# Proteins near the stabilized NRF2 E79Q mutant in human HEK293T cells by miniTurbo proximity labelling

NRF2 (NFE2L2) is a transcription factor that partners with small MAF proteins to drive antioxidant and detoxification genes, and KEAP1 normally targets it for degradation. The E79Q substitution, a recurrent change in cancers, lies in the motif KEAP1 recognizes and lets NRF2 accumulate. HEK293T cells stably expressing this mutant fused at either end to the biotin ligase miniTurbo were pulsed with biotin. Streptavidin-captured proteins were compared with a nuclear-localized miniTurbo control.

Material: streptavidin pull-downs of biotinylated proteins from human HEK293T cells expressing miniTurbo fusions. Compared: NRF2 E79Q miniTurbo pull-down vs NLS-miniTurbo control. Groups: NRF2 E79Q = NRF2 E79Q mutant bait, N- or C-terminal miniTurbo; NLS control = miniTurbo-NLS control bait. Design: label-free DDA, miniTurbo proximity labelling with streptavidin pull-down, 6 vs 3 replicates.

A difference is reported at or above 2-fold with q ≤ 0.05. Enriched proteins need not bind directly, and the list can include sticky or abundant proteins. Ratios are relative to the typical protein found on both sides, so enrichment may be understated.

Of 1020 proteins compared, 42 were enriched.

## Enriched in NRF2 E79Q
NCOA2 – Nuclear receptor coactivator 2 | 73-fold, 6/6 agree, q=1e-05
MED15 – Mediator of RNA polymerase II transcription subunit 15 | 24-fold, 6/6 agree, q=9e-05
TRIM24 – Transcription intermediary factor 1-alpha | 23-fold, 6/6 agree, q=1e-05
TRIM33 – E3 ubiquitin-protein ligase TRIM33 | 22-fold, 6/6 agree, q=1e-05
MED23 – Mediator of RNA polymerase II transcription subunit 23 | 12-fold, 6/6 agree, q=5e-05
SPEN – Msx2-interacting protein | 8.8-fold, 6/6 agree, q=0.0002
SMARCD3 – SWI/SNF-related matrix-associated actin-dependent regulator of chromatin subfamily D member 3 | 6.6-fold, 6/6 agree, q=0.0002
AMOT – Angiomotin | 3.8-fold, 6/6 agree, q=0.0007
BCOR – BCL-6 corepressor | 3.3-fold, 6/6 agree, q=0.0007
ZEB2 – Zinc finger E-box-binding homeobox 2 | 3.2-fold, 6/6 agree, q=0.002
MED16 – Mediator of RNA polymerase II transcription subunit 16 | 3.1-fold, 6/6 agree, q=0.008
ZNF516 – Zinc finger protein 516 | 3-fold, 5/5 agree, q=0.02
KMT2C – Histone-lysine N-methyltransferase 2C | 2.9-fold, 6/6 agree, q=0.02
ZNF281 – Zinc finger protein 281 | 2.6-fold, 6/6 agree, q=0.002
SMARCA4/SMARCA2 – SWI/SNF-related matrix-associated actin-dependent regulator of chromatin subfamily A member 4 | 2.3-fold, 6/6 agree, q=0.04
ZNF703 – Zinc finger protein 703 | 2.3-fold, 6/6 agree, q=0.02
HCFC1 – Host cell factor 1 | 2.2-fold, 6/6 agree, q=0.008

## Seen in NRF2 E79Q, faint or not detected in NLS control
NFE2L2 – Nuclear factor erythroid 2-related factor 2 | 6/6 replicates
MAFG – Transcription factor MafG | 6/6 replicates
CREBBP – CREB-binding protein | 6/6 replicates
EP300 – Histone acetyltransferase p300 | 6/6 replicates
MAFK – Transcription factor MafK | 6/6 replicates
FBRS – Probable fibrosin-1 | 6/6 replicates
BACH1 – Transcription regulator protein BACH1 | 6/6 replicates
MED1 – Mediator of RNA polymerase II transcription subunit 1 | 6/6 replicates
ZNF609 – Zinc finger protein 609 | 6/6 replicates
RESF1 – Retroelement silencing factor 1 | 6/6 replicates
MED17 – Mediator of RNA polymerase II transcription subunit 17 | 5/6 replicates
KEAP1 – Kelch-like ECH-associated protein 1 | 6/6 replicates
MIS12 – Protein MIS12 homolog | 6/6 replicates
NCOA1 – Nuclear receptor coactivator 1 | 6/6 replicates
MED14 – Mediator of RNA polymerase II transcription subunit 14 | 6/6 replicates
UCK2 – Uridine-cytidine kinase 2 | 5/6 replicates
TAF9B/TAF9 – Transcription initiation factor TFIID subunit 9B | 5/6 replicates
HSF2 – Heat shock factor protein 2 | 5/6 replicates
ARID2 – AT-rich interactive domain-containing protein 2 | 6/6 replicates
JUN – Transcription factor Jun | 5/6 replicates
SUPT20H – Transcription factor SPT20 homolog | 6/6 replicates
TCF20 – Transcription factor 20 | 6/6 replicates
STRN4 – Striatin-4 | 5/6 replicates
NCOA3 – Nuclear receptor coactivator 3 | 6/6 replicates
RBL1 – Retinoblastoma-like protein 1 | 6/6 replicates

The small MAF partners MAFG and MAFK and the competing repressor BACH1 are detected only with the bait. So are the coactivators CREBBP and EP300, the Mediator subunits MED1 and MED17, and JUN, which matches NRF2 acting as a transcriptional activator. KEAP1 is also detected, consistent with the mutation weakening rather than abolishing its binding.